## I79_008314, SWI/SNF-related matrix-associated actin-dependent regulator of chromatin subfamily D member 2 in Cricetulus griseus [G3HCU7]

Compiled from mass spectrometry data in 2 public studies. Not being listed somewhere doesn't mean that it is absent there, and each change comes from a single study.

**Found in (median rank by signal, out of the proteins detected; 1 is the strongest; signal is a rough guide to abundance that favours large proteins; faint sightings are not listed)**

• CHO-K1GS cells; no. 1800 of 4700 (1 study)
• CHO-K1 cells; no. 3100 of 5000 (2 studies, 2900 to 3200)

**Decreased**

• stationary phase (168 h) vs exponential growth phase (96 h) — non-antibody-producing CHO-K1GS cells grown in shake-flask culture — 1.9× (n=4)